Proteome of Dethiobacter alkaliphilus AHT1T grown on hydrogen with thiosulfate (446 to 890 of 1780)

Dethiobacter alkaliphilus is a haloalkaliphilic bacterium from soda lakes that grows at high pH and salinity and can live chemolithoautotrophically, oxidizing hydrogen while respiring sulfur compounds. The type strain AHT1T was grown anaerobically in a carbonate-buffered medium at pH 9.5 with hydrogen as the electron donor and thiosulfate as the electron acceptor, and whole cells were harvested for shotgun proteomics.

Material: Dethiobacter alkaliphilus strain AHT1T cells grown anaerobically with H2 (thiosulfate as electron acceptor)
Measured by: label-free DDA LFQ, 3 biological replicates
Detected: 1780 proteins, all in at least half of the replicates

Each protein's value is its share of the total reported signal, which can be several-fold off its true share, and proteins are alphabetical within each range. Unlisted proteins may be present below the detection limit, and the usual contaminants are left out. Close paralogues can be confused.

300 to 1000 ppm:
id	name
WP_008513723.1	nucleoside kinase
WP_008513738.1	CoA-disulfide reductase
WP_008513744.1	MBL fold metallo-hydrolase
WP_008513837.1	L-seryl-tRNA(Sec) selenium transferase
WP_008513839.1	selenocysteine-specific translation elongation factor
WP_008513849.1	LCP family protein
WP_008513891.1	glutamine-hydrolyzing GMP synthase
WP_008513910.1	DUF1540 domain-containing protein
WP_008513980.1	homoserine O-succinyltransferase
WP_008514132.1	bifunctional ADP-dependent NAD(P)H-hydrate dehydratase/NAD(P)H-hydrate epimerase
WP_008514146.1	aspartate kinase
WP_008514156.1	fumarylacetoacetate hydrolase family protein
WP_008514181.1	phosphomethylpyrimidine synthase ThiC
WP_008514239.1	GTP cyclohydrolase I FolE
WP_008514258.1	molecular chaperone HtpG
WP_008514276.1	DUF86 domain-containing protein
WP_008514337.1	protein kinase
WP_008514341.1	ATP-binding protein
WP_008514357.1	RecQ family ATP-dependent DNA helicase
WP_008514416.1	nitrogen regulatory protein P-II
WP_008514468.1	HutP family protein
WP_008514503.1	RNA chaperone Hfq
WP_008514530.1	DUF1957 domain-containing protein
WP_008514552.1	adenine deaminase
WP_008514555.1	flavodoxin family protein
WP_008514810.1	YchF family ATPase
WP_008514816.1	ABC transporter ATP-binding protein
WP_008514817.1	TetR/AcrR family transcriptional regulator
WP_008514851.1	(d)CMP kinase
WP_008514916.1	tryptophan--tRNA ligase
WP_008514936.1	alanine dehydrogenase
WP_008514953.1	sporulation transcription factor Spo0A
WP_008515026.1	type IV pilus twitching motility protein PilT
WP_008515028.1	Flp pilus assembly complex ATPase component TadA
WP_008515035.1	fimbrial assembly protein
WP_008515041.1	type II secretion system F family protein
WP_008515097.1	DUF2321 domain-containing protein
WP_008515353.1	sugar phosphate nucleotidyltransferase
WP_008515379.1	propionyl-CoA carboxylase
WP_008515474.1	septum site-determining protein MinC
WP_008515516.1	RnfABCDGE type electron transport complex subunit D
WP_008515553.1	orotate phosphoribosyltransferase
WP_008515571.1	late competence development ComFB family protein
WP_008515577.1	hypothetical protein
WP_008515583.1	histidine kinase
WP_008515665.1	MBL fold metallo-hydrolase
WP_008515674.1	DUF1659 domain-containing protein
WP_008515687.1	hypothetical protein
WP_008515689.1	hypothetical protein
WP_008515700.1	thiamine pyrophosphate-dependent enzyme
WP_008515744.1	phosphoglycerate kinase
WP_008515746.1	triose-phosphate isomerase
WP_008515751.1	HDIG domain-containing protein
WP_008515752.1	ribonuclease R
WP_008515795.1	EthD family reductase
WP_008515840.1	3-isopropylmalate dehydratase small subunit
WP_008515882.1	NAD(P) transhydrogenase subunit alpha
WP_008515905.1	VOC family protein
WP_008515955.1	trimethylamine--corrinoid methyltransferase
WP_008515957.1	trimethylamine--corrinoid methyltransferase
WP_008515958.1	dihydropteroate synthase
WP_008515959.1	trimethylamine methyltransferase family protein
WP_008516015.1	ABC transporter substrate-binding protein
WP_008516128.1	Rrf2 family transcriptional regulator
WP_008516135.1	1-(5-phosphoribosyl)-5-[(5-phosphoribosylamino)methylideneamino]imidazole-4-carboxamide isomerase
WP_008516141.1	N-acetyl-alpha-D-glucosaminyl L-malate synthase BshA
WP_008516150.1	prephenate dehydrogenase
WP_008516158.1	flavodoxin family protein
WP_008516173.1	helix-turn-helix domain-containing protein
WP_008516233.1	bifunctional precorrin-2 dehydrogenase/sirohydrochlorin ferrochelatase
WP_008516259.1	NYN domain-containing protein
WP_008516263.1	SHOCT domain-containing protein
WP_008516283.1	50S ribosomal protein L36
WP_008516290.1	preprotein translocase subunit SecY
WP_008516379.1	alpha/beta fold hydrolase
WP_008516384.1	acyl-CoA dehydrogenase
WP_008516474.1	nucleotide sugar dehydrogenase
WP_008516531.1	acylphosphatase
WP_008516589.1	low molecular weight protein arginine phosphatase
WP_008516591.1	nickel pincer cofactor biosynthesis protein LarB
WP_008516593.1	ATP-dependent sacrificial sulfur transferase LarE
WP_008516612.1	fructose-6-phosphate aldolase
WP_008516614.1	response regulator
WP_008516626.1	polyamine aminopropyltransferase
WP_008516649.1	ABC transporter ATP-binding protein
WP_008516657.1	hypothetical protein
WP_008516660.1	hypothetical protein
WP_008516661.1	hypothetical protein
WP_008516670.1	LemA family protein
WP_008516688.1	iron-only hydrogenase system regulator
WP_008516741.1	PilZ domain-containing protein
WP_008516747.1	aspartate aminotransferase family protein
WP_008516757.1	NADH-quinone oxidoreductase subunit NuoE
WP_008516779.1	acetylornithine transaminase
WP_008516784.1	argininosuccinate lyase
WP_008516791.1	hypothetical protein
WP_008516814.1	adenylosuccinate lyase
WP_008516825.1	amidophosphoribosyltransferase
WP_008516827.1	phosphoribosylformylglycinamidine cyclo-ligase
WP_008516834.1	phosphoribosylamine--glycine ligase
WP_008516863.1	acetate--CoA ligase
WP_008516877.1	transcriptional repressor
WP_008516891.1	pyruvate kinase
WP_008516903.1	2-hydroxyacid dehydrogenase
WP_008516908.1	translational GTPase TypA
WP_008516927.1	helix-turn-helix domain-containing protein
WP_008516978.1	M20/M25/M40 family metallo-hydrolase
WP_008516985.1	DUF1858 domain-containing protein
WP_008516987.1	Asp23/Gls24 family envelope stress response protein
WP_008516988.1	DAK2 domain-containing protein
WP_008516998.1	50S ribosomal protein L32
WP_008517001.1	enoyl-[acyl-carrier-protein] reductase FabK
WP_008517003.1	3-oxoacyl-[acyl-carrier-protein] reductase
WP_008517022.1	signal recognition particle-docking protein FtsY
WP_008517089.1	M42 family metallopeptidase
WP_008517091.1	DUF2520 domain-containing protein
WP_008517147.1	response regulator transcription factor
WP_008517180.1	5/3-nucleotidase SurE
WP_008517183.1	amidohydrolase
WP_008517185.1	S-methyl-5-thioribose-1-phosphate isomerase
WP_008517201.1	extracellular solute-binding protein
WP_008517213.1	DUF885 domain-containing protein
WP_008517225.1	universal stress protein
WP_008517227.1	4Fe-4S binding protein
WP_008517280.1	stage IV sporulation protein A
WP_008517284.1	ribosome biogenesis GTPase Der
WP_008517309.1	D-alanine--D-alanine ligase
WP_008517321.1	biosynthetic-type acetolactate synthase large subunit
WP_008517325.1	branched-chain-amino-acid transaminase
WP_008517351.1	YidC/Oxa1 family membrane protein insertase
WP_008517364.1	AAA family ATPase
WP_008517390.1	50S ribosomal protein L9
WP_008517410.1	UDP-N-acetylglucosamine 1-carboxyvinyltransferase
WP_008517432.1	type I glutamate--ammonia ligase
WP_008517442.1	bZIP transcription factor
WP_008517444.1	cofactor-independent phosphoglycerate mutase
WP_008517447.1	threonine synthase
WP_008517454.1	glucosaminidase domain-containing protein
WP_008517507.1	RNA-binding transcriptional accessory protein
WP_008517572.1	4Fe-4S dicluster domain-containing protein
WP_008517588.1	carbamoyl-phosphate synthase large subunit
WP_008517603.1	hypothetical protein
WP_008517605.1	CarD family transcriptional regulator
WP_008517614.1	serine O-acetyltransferase
WP_008517621.1	FAD-dependent thymidylate synthase
WP_008517647.1	hypothetical protein
WP_008517655.1	YicC family protein
WP_008517658.1	guanylate kinase
WP_008517683.1	ribulose-phosphate 3-epimerase
WP_008517685.1	bifunctional diaminohydroxyphosphoribosylaminopyrimidine deaminase/5-amino-6-(5-phosphoribosylamino)uracil reductase RibD
WP_008517735.1	ATP-dependent protease subunit HslV
WP_008517919.1	type III pantothenate kinase
WP_008517922.1	hypothetical protein
WP_008518019.1	hypothetical protein
WP_008518026.1	response regulator transcription factor
WP_008518039.1	arsenate reductase and related
WP_008518175.1	chemotaxis protein CheC
WP_008518206.1	flagellar biosynthesis protein FlhF
WP_008518225.1	flagellar basal body-associated FliL family protein
WP_008518321.1	penicillin-binding protein 1A
WP_008518322.1	endonuclease MutS2
WP_008518332.1	cell division protein ZapA
WP_008518335.1	phenylalanine--tRNA ligase subunit alpha
WP_008518345.1	50S ribosomal protein L35
WP_008518396.1	isoleucine--tRNA ligase
WP_008518400.1	photosystem II S4 domain protein
WP_008518416.1	glycosyltransferase family 4 protein
WP_008518421.1	toast rack family protein
WP_008518422.1	alpha/beta hydrolase
WP_008518450.1	acyl-CoA dehydratase activase
WP_008518503.1	pyruvate flavodoxin/ferredoxin oxidoreductase domain protein
WP_008518540.1	TRAP transporter substrate-binding protein
WP_008518604.1	acetyl-CoA hydrolase/transferase family protein
WP_008518629.1	betaine/proline/choline family ABC transporter ATP-binding protein
WP_008518762.1	serine--tRNA ligase
WP_008518886.1	STAS/SEC14 domain-containing protein
WP_008518898.1	helix-turn-helix domain-containing protein
WP_008518983.1	thiamine phosphate synthase
WP_008519002.1	type II secretion system F family protein
WP_008519007.1	response regulator
WP_008519045.1	desulfoferrodoxin FeS4 iron-binding domain-containing protein
WP_008519055.1	type I glutamate--ammonia ligase
WP_008519059.1	6-phosphofructokinase
WP_008519063.1	ATP-dependent Clp protease proteolytic subunit
WP_008519115.1	cobalamin B12-binding domain-containing protein
WP_008519117.1	methylmalonyl-CoA mutase family protein
WP_008519124.1	acyl-CoA dehydrogenase
WP_008519170.1	NADP-dependent malic enzyme
WP_008519200.1	ABC transporter permease
WP_008519220.1	MBL fold metallo-hydrolase
WP_008519250.1	kinase/pyrophosphorylase
WP_008519261.1	carbamoyl-phosphate synthase large subunit
WP_040378362.1	transcriptional repressor LexA
WP_040378369.1	AbrB/MazE/SpoVT family DNA-binding domain-containing protein
WP_040378404.1	prepilin-type N-terminal cleavage/methylation domain-containing protein
WP_040378676.1	histidine--tRNA ligase
WP_040378796.1	low-specificity L-threonine aldolase
WP_040379008.1	ribonuclease J
WP_040379089.1	phosphoenolpyruvate carboxykinase (ATP)
WP_040379091.1	hypothetical protein
WP_040379182.1	thiamine pyrophosphate-dependent enzyme
WP_040379220.1	class I fructose-bisphosphate aldolase
WP_040379291.1	pilus assembly protein
WP_040379337.1	nitronate monooxygenase
WP_050780749.1	PRC-barrel domain-containing protein
WP_050780774.1	S41 family peptidase
WP_050780781.1	C-GCAxxG-C-C family protein
WP_083798568.1	PAS domain S-box protein
WP_143753440.1	peptide-binding protein
WP_143753447.1	cysteine--tRNA ligase
WP_143753466.1	S8 family peptidase, partial
WP_174258569.1	long-chain fatty acid--CoA ligase
WP_196776610.1	carbohydrate kinase
WP_196776624.1	ribosome maturation factor RimP
WP_243441139.1	dihydroorotase
WP_243441150.1	NDP-sugar synthase

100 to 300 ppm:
id	protein name
WP_008513695.1	Nif3-like dinuclear metal center hexameric protein
WP_008513733.1	4Fe-4S binding protein
WP_008513742.1	hypothetical protein
WP_008513758.1	aldehyde ferredoxin oxidoreductase family protein
WP_008513832.1	DUF2680 domain-containing protein
WP_008513833.1	response regulator transcription factor
WP_008513951.1	NAD(P)/FAD-dependent oxidoreductase
WP_008513970.1	efflux RND transporter permease subunit
WP_008513982.1	glutamine--tRNA ligase/YqeY domain fusion protein
WP_008514024.1	LiaF-related protein
WP_008514056.1	phosphoglucosamine mutase
WP_008514089.1	DUF302 domain-containing protein
WP_008514105.1	DUF4097 family beta strand repeat-containing protein
WP_008514124.1	Rrf2 family transcriptional regulator
WP_008514164.1	amino acid ABC transporter ATP-binding protein
WP_008514192.1	hypothetical protein
WP_008514196.1	UDP-N-acetylmuramate--L-alanine ligase
WP_008514212.1	PAS domain S-box protein
WP_008514223.1	PAS domain-containing protein
WP_008514280.1	SMC family ATPase
WP_008514346.1	hypothetical protein
WP_008514355.1	hypothetical protein
WP_008514446.1	stage V sporulation protein S
WP_008514452.1	2-oxoacid:acceptor oxidoreductase subunit alpha
WP_008514454.1	thiamine pyrophosphate-dependent enzyme
WP_008514457.1	OadG family protein
WP_008514527.1	2-isopropylmalate synthase
WP_008514588.1	saccharopine dehydrogenase NADP-binding domain-containing protein
WP_008514620.1	hypothetical protein
WP_008514734.1	phosphoribosylaminoimidazolesuccinocarboxamide synthase
WP_008514736.1	2-oxoacid:acceptor oxidoreductase family protein
WP_008514738.1	2-oxoacid:acceptor oxidoreductase subunit alpha
WP_008514742.1	winged helix-turn-helix domain-containing protein
WP_008514756.1	penicillin-binding protein
WP_008514846.1	type 2 isopentenyl-diphosphate Delta-isomerase
WP_008514853.1	chorismate mutase
WP_008514860.1	hypothetical protein
WP_008514873.1	precorrin-8X methylmutase
WP_008514883.1	precorrin-4 C(11)-methyltransferase
WP_008514885.1	precorrin-2 C(20)-methyltransferase
WP_008514886.1	precorrin-6Y C5,15-methyltransferase (decarboxylating) subunit CbiT
WP_008514927.1	anti-sigma F factor antagonist
WP_008514968.1	polyprenyl synthetase family protein
WP_008514981.1	transcription antitermination factor NusB
WP_008514986.1	alkaline shock response membrane anchor protein AmaP
WP_008515011.1	type II 3-dehydroquinate dehydratase
WP_008515100.1	pilus assembly PilX N-terminal domain-containing protein
WP_008515141.1	alcohol dehydrogenase
WP_008515200.1	shikimate dehydrogenase
WP_008515211.1	hypothetical protein
WP_008515321.1	molecular chaperone DnaJ
WP_008515363.1	UPF0182 family protein
WP_008515387.1	transglutaminase-like domain-containing protein
WP_008515394.1	hemerythrin domain-containing protein
WP_008515396.1	DUF1858 domain-containing protein
WP_008515418.1	group II intron reverse transcriptase/maturase
WP_008515443.1	RNA-binding protein
WP_008515447.1	
WP_008515487.1	FAD:protein FMN transferase
WP_008515503.1	monovalent cation/H(+) antiporter subunit G
WP_008515506.1	Na+/H+ antiporter subunit E
WP_008515509.1	cyclic pyranopterin monophosphate synthase MoaC
WP_008515518.1	bifunctional folylpolyglutamate synthase/dihydrofolate synthase
WP_008515520.1	ribosome biogenesis GTP-binding protein YihA/YsxC
WP_008515532.1	ribonuclease PH
WP_008515537.1	DNA integrity scanning diadenylate cyclase DisA
WP_008515555.1	orotidine-5-phosphate decarboxylase
WP_008515556.1	dihydroorotate dehydrogenase
WP_008515559.1	dihydroorotate dehydrogenase electron transfer subunit
WP_008515567.1	diguanylate cyclase
WP_008515569.1	Sir2 family NAD-dependent protein deacetylase
WP_008515647.1	metal-dependent hydrolase
WP_008515716.1	excinuclease ABC subunit UvrB
WP_008515729.1	alpha-hydroxy-acid oxidizing protein
WP_008515732.1	Crp/Fnr family transcriptional regulator
WP_008515849.1	UDP-N-acetylmuramate dehydrogenase
WP_008515897.1	MoxR family ATPase
WP_008515917.1	flavodoxin family protein
WP_008515929.1	dihydrolipoyl dehydrogenase
WP_008515954.1	asparagine synthase-related protein
WP_008516027.1	undecaprenyldiphospho-muramoylpentapeptide beta-N-acetylglucosaminyltransferase
WP_008516036.1	UDP-N-acetylmuramoyl-L-alanyl-D-glutamate--2,6-diaminopimelate ligase
WP_008516050.1	magnesium transporter
WP_008516051.1	metal-sensitive transcriptional regulator
WP_008516137.1	imidazoleglycerol-phosphate dehydratase HisB
WP_008516139.1	ATP phosphoribosyltransferase
WP_008516142.1	bacillithiol biosynthesis deacetylase BshB1
WP_008516143.1	bacillithiol biosynthesis cysteine-adding enzyme BshC
WP_008516148.1	3-phosphoshikimate 1-carboxyvinyltransferase
WP_008516153.1	aspartate kinase
WP_008516161.1	NHL repeat-containing protein
WP_008516200.1	tetratricopeptide repeat protein
WP_008516244.1	ABC transporter ATP-binding protein
WP_008516246.1	asparagine synthase (glutamine-hydrolyzing)
WP_008516285.1	translation initiation factor IF-1
WP_008516289.1	type I methionyl aminopeptidase
WP_008516342.1	ribosomal L7Ae/L30e/S12e/Gadd45 family protein
WP_008516415.1	DUF3048 domain-containing protein
WP_008516421.1	nitroreductase family protein
WP_008516434.1	TetR/AcrR family transcriptional regulator
WP_008516448.1	addiction module protein
WP_008516476.1	NAD-dependent epimerase
WP_008516500.1	Wzz/FepE/Etk N-terminal domain-containing protein
WP_008516542.1	LCP family protein
WP_008516559.1	cytochrome c
WP_008516592.1	nickel pincer cofactor biosynthesis protein LarC
WP_008516601.1	nickel-responsive transcriptional regulator NikR
WP_008516618.1	signal peptide peptidase SppA
WP_008516650.1	dipeptide ABC transporter ATP-binding protein
WP_008516674.1	aldo/keto reductase
WP_008516677.1	HAD-IIB family hydrolase
WP_008516678.1	sucrose synthase
WP_008516709.1	sigma 54-interacting transcriptional regulator
WP_008516730.1	ABC transporter ATP-binding protein
WP_008516737.1	response regulator transcription factor
WP_008516777.1	bifunctional glutamate N-acetyltransferase/amino-acid acetyltransferase ArgJ
WP_008516787.1	FadR family transcriptional regulator
WP_008516793.1	molybdopterin molybdotransferase MoeA
WP_008516795.1	molybdopterin biosynthesis protein
WP_008516797.1	MogA/MoaB family molybdenum cofactor biosynthesis protein
WP_008516818.1	phosphoribosylaminoimidazolesuccinocarboxamide synthase
WP_008516822.1	phosphoribosylformylglycinamidine synthase subunit PurQ
WP_008516892.1	acyl-CoA thioesterase
WP_008516923.1	zinc ribbon domain-containing protein
WP_008516971.1	epoxyqueuosine reductase
WP_008516992.1	pantetheine-phosphate adenylyltransferase
WP_008516999.1	phosphate acyltransferase PlsX
WP_008517024.1	signal recognition particle protein
WP_008517032.1	ribosome biogenesis GTPase YlqF
WP_008517053.1	DUF1847 domain-containing protein
WP_008517058.1	molybdopterin-dependent oxidoreductase
WP_008517075.1	hypothetical protein
WP_008517085.1	M42 family metallopeptidase
WP_008517087.1	M42 family metallopeptidase
WP_008517095.1	pantoate--beta-alanine ligase
WP_008517164.1	IclR family transcriptional regulator
WP_008517175.1	tautomerase family protein
WP_008517319.1	acetolactate synthase small subunit
WP_008517338.1	DUF370 domain-containing protein
WP_008517346.1	chromosomal replication initiator protein DnaA
WP_008517365.1	ParB/RepB/Spo0J family partition protein
WP_008517393.1	replicative DNA helicase
WP_008517397.1	M23 family metallopeptidase
WP_008517448.1	M3 family oligoendopeptidase
WP_008517512.1	cell division ATP-binding protein FtsE
WP_008517533.1	hypothetical protein
WP_008517550.1	GNAT family N-acetyltransferase
WP_008517602.1	IclR family transcriptional regulator
WP_008517606.1	PIN/TRAM domain-containing protein
WP_008517611.1	NAD(+) synthase
WP_008517661.1	bifunctional phosphopantothenoylcysteine decarboxylase/phosphopantothenate--cysteine ligase CoaBC
WP_008517679.1	Stp1/IreP family PP2C-type Ser/Thr phosphatase
WP_008517680.1	Stk1 family PASTA domain-containing Ser/Thr kinase
WP_008517686.1	riboflavin synthase
WP_008517695.1	DNA polymerase I
WP_008517703.1	proline/glycine betaine ABC transporter permease
WP_008517707.1	acetoacetate--CoA ligase
WP_008517727.1	DNA-processing protein DprA
WP_008517729.1	type I DNA topoisomerase
WP_008517780.1	bifunctional oligoribonuclease/PAP phosphatase NrnA
WP_008517850.1	stage V sporulation protein T
WP_008517906.1	MOSC domain-containing protein
WP_008517965.1	Rieske (2Fe-2S) protein
WP_008517997.1	hypothetical protein, partial
WP_008518029.1	hypothetical protein
WP_008518111.1	DUF3794 domain-containing protein
WP_008518172.1	chemotaxis response regulator protein-glutamate methylesterase
WP_008518198.1	hypothetical protein
WP_008518229.1	MotA/TolQ/ExbB proton channel family protein
WP_008518231.1	flagellar hook protein FlgE
WP_008518246.1	flagellar motor switch protein FliG
WP_008518258.1	flagellar protein FlaG
WP_008518275.1	hypothetical protein
WP_008518340.1	TrkA family potassium uptake protein
WP_008518380.1	DUF169 domain-containing protein
WP_008518382.1	bifunctional pyr operon transcriptional regulator/uracil phosphoribosyltransferase PyrR
WP_008518419.1	hypothetical protein
WP_008518449.1	hypothetical protein
WP_008518466.1	shikimate 5-dehydrogenase
WP_008518561.1	hotdog fold thioesterase
WP_008518565.1	type 1 glutamine amidotransferase
WP_008518569.1	NAD-dependent DNA ligase LigA
WP_008518589.1	slipin family protein
WP_008518609.1	Dabb family protein
WP_008518633.1	glycine/betaine ABC transporter substrate-binding protein
WP_008518648.1	aminotransferase class V-fold PLP-dependent enzyme
WP_008518721.1	hypothetical protein
WP_008518725.1	cobalamin-binding protein
WP_008518770.1	polymer-forming cytoskeletal protein
WP_008518795.1	dihydrolipoyl dehydrogenase
WP_008518882.1	sulfurtransferase-like selenium metabolism protein YedF
WP_008518943.1	Holliday junction resolvase RuvX
WP_008519004.1	type II secretion system F family protein
WP_008519082.1	heavy metal translocating P-type ATPase
WP_008519096.1	type II toxin-antitoxin system Phd/YefM family antitoxin
WP_008519109.1	MBL fold metallo-hydrolase
WP_008519118.1	methylmalonyl Co-A mutase-associated GTPase MeaB
WP_008519171.1	flavodoxin family protein
WP_008519208.1	ketoacyl-ACP synthase III
WP_008519240.1	
WP_008519245.1	glycine--tRNA ligase subunit alpha
WP_008519253.1	D-alanyl-D-alanine carboxypeptidase
WP_008519267.1	TAXI family TRAP transporter solute-binding subunit
WP_008519279.1	nitroreductase family protein
WP_008519302.1	methyltransferase domain-containing protein
WP_008519312.1	citrate/2-methylcitrate synthase, partial
WP_008519317.1	carbon monoxide dehydrogenase corrinoid/iron-sulfur protein gamma subunit
WP_008519319.1	winged helix DNA-binding protein
WP_040378467.1	translation elongation factor 4
WP_040378715.1	ImmA/IrrE family metallo-endopeptidase
WP_040378825.1	acetylglutamate kinase
WP_040378902.1	deoxyribose-phosphate aldolase
WP_040378994.1	zinc metallopeptidase
WP_040379144.1	long-chain fatty acid--CoA ligase
WP_040379161.1	acyl-CoA dehydratase activase-related protein
WP_050780801.1	glutamine-hydrolyzing GMP synthase
WP_050780820.1	preQ(1) synthase
WP_050780825.1	16S rRNA (adenine(1518)-N(6)/adenine(1519)-N(6))-dimethyltransferase RsmA
WP_050780843.1	YerC/YecD family TrpR-related protein
WP_143753382.1	PAS domain S-box protein
WP_143753388.1	monovalent cation/H+ antiporter subunit D family protein
WP_161598020.1	HD-GYP domain-containing protein
WP_161598022.1	glutamyl-tRNA reductase
WP_196776607.1	molybdopterin-synthase adenylyltransferase MoeB
WP_243441117.1	selenide, water dikinase SelD
WP_243441125.1	thioether cross-link-forming SCIFF peptide maturase
WP_243441132.1	DUF86 domain-containing protein
WP_243441162.1	peroxiredoxin family protein
WP_243441172.1	hypothetical protein